Lipids of mouse lung from tamoxifen-treated Gclc f/f control mice, positive-mode LC-MS [1-217 of 653]

Whole lungs were taken from male and female mice carrying floxed Gclc alleles without Cre, about two weeks after five daily tamoxifen injections, and lipids were extracted with chloroform–methanol. Gclc is the catalytic subunit of glutamate–cysteine ligase, the rate-limiting enzyme of glutathione synthesis; these animals are the controls for a tamoxifen-inducible whole-body knockout. Positive-mode reversed-phase LC-MS mainly detects phosphatidylcholines, sphingomyelins, lysophospholipids, triglycerides and acylcarnitines.

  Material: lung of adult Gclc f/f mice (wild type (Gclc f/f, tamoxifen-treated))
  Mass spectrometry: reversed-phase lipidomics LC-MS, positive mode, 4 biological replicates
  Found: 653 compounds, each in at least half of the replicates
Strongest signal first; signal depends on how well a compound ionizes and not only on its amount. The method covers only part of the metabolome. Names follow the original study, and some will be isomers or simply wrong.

  PC 32:1
  PC 32:0
  SM 34:1;O2
  LPC 16:0
  PC 34:2
  TG 16:1_18:1_18:1
  PC 30:0
  LPC 18:0
  TG 16:0_18:2_18:2
  PC 34:1
  PC 36:4
  PC 38:6
  TG 16:0_18:1_18:1
  TG 16:0_16:1_18:1
  TG 16:0_16:0_18:1
  PC 36:2
  SM 42:2;2O
  PC 38:4
  TG 18:1_18:1_18:1
  PC 36:3
  PC 36:1
  TG 16:0_16:1_18:2
  PC 34:0
  PC O-32:1
  PC 34:3
  SM 36:1;O2
  TG 18:0_18:1_18:1
  PC 36:5
  PC 38:5
  PE P-16:0_22:6
  PE 38:4
  SM 42:1;2O
  SM 40:1;2O
  SM 42:3;2O
  TG 16:0_16:0_16:0
  CAR 16:0
  TG 16:0_18:2_18:3
  LPC 18:2
  PC 32:2
  PE 38:6
  TG 14:0_16:0_18:1
  PC 30:1
  PC 38:3
  PE P-16:0_20:4
  TG 14:0_18:2_18:2
  PC 31:0
  PE 36:1
  PE P-16:0_22:5
  SM 15:1;O2/23:0
  PC O-36:4
  PE P-16:0_18:1
  PE P-18:0_20:4
  PC O-38:6
  PC O-32:0
  PE 36:4
  PE 40:6
  SM 34:1;O3
  PC 33:2
  PC 40:4
  TG 14:0_16:0_18:2
  PC O-36:5
  SM 40:2;2O
  PC O-38:5
  Cer 18:1;O2/24:0
  PC O-34:1
  PC O-36:6
  PC 40:5
  PC O-38:7
  LPC 18:1
  PC 40:7
  TG 16:0_16:0_18:0
  PC 37:4
  PC 31:1
  SM 33:1;O2
  PC O-34:2
  TG 14:0_16:1_18:2
  PC 37:5
  PC 38:2
  PC 40:8
  CAR 18:1
  SM 34:0;O2
  PE 16:0_18:2
  PC 33:3
  PC 33:1
  PC 33:0
  TG 14:0_16:0_16:0
  PC 35:5
  PC O-34:3
  Cer 18:1;O2/24:1
  PE P-18:0_18:2
  PC O-38:4
  PC 28:0
  SM 17:1;O2/17:1
  PC 35:2
  PE P-18:0_18:1
  PE 16:0_18:1
  CAR 18:2
  PC 38:7
  PE P-18:1_18:1
  TG 12:0_16:0_18:2
  PS 36:2
  LPE 18:0
  PE P-16:0_18:2
  TG 8:0_16:0_16:1
  SM 41:2;2O
  TG 14:0_16:0_16:1
  PE 40:7
  TG 16:0_17:1_18:2
  CoQ9
  SM 41:1;2O
  PC 35:3
  SM 36:0;O2
  PC 32:3
  Cer 18:2;O2/24:1
  PE 18:1_18:1
  LPE 16:0
  TG 16:0_17:0_18:2
  PE 36:2
  AHexCer 39:3;3O
  PC 34:4
  DG 18:2_18:2
  PC O-36:2
  PC 35:1
  PC 40:6
  PC O-40:7
  Cer 18:1;O2/22:0
  Cer 18:1;O2/16:0
  NAE 20:0
  CAR 18:0
  PC 29:1
  SM 39:1;2O
  TG 14:0_16:0_18:3
  TG 16:0_17:0_18:1
  PE P-18:1_18:2
  DG 18:0_20:4
  SM 35:1;O2
  PC O-30:0
  PC 38:1
  PE 36:5
  PE P-16:0_20:3
  TG 10:0_16:0_18:1
  DG 18:1_18:2
  PE P-16:0_16:0
  SM 38:0;O2
  TG 16:0_16:1_17:1
  SM 14:1;2O/28:3
  SM 34:2;O2
  TG 15:0_16:0_18:1
  SM 38:2;O2
  TG 14:0_18:2_18:3
  PC 40:2
  LPE O-16:1
  NAE 16:0
  PC O-36:3
  SM 17:1;O2/19:1
  PC O-34:0
  PE P-16:0_20:5
  LPC 20:4
  LPC 17:0
  PG 32:1
  PE P-18:2_22:6
  PC O-36:7
  PC 36:6
  SM 34:0;O3
  TG 8:0_16:0_18:2
  SM 19:0;O2/15:2
  PC 29:0
  PC O-30:1
  SM 36:2;O2
  LPC 22:6
  Cer 18:1;O2/18:0
  PC 37:6
  LPC 24:0
  PC O-40:6
  TG 16:1_17:1_18:2
  PC O-40:4
  PE P-18:0_20:5
  SM 37:1;O2
  SM 41:3;3O
  SM 39:1;3O
  PC 36:0
  PE 34:3
  LPE 20:4
  TG 16:0_16:0_18:4
  LPC 16:1
  PC O-40:5
  CAR 16:1
  PE 34:2
  TG 10:0_16:0_18:2
  PC 37:2
  PC O-31:1
  PE P-18:2_20:4
  PC 42:4
  PC 42:5
  LPE 18:1
  PC O-36:1
  CAR 20:4
  PC O-38:2
  AHexCer 37:1;3O
  PC 40:3
  LPE 22:6
  PC 40:1
  SM 14:1;2O/26:0
  SM 22:0;2O/18:0
  AHexCer 39:2;3O
  TG 16:0_14:1_18:3
  PC O-37:4
  PE P-18:2_20:1
  Cer 18:1;O2/20:0
  PC O-35:5
  PE P-18:1_20:1
  SM 42:1;3O
  PC 35:4
  TG 14:0_14:1_18:2
  SM 40:0;2O
  LPE O-18:1
  SM 32:1;O2

Phosphatidylcholines lead, with the saturated and monounsaturated species PC 32:0, PC 32:1 and PC 30:0 prominent; these are typical of pulmonary surfactant, which is rich in dipalmitoyl PC. Triglycerides built mainly from 16:0, 16:1, 18:1 and 18:2 chains are also among the strongest signals. Lipid identities rest on mass and fragmentation, so exact chain assignments are tentative and mode-dependent intensities are not directly comparable across classes.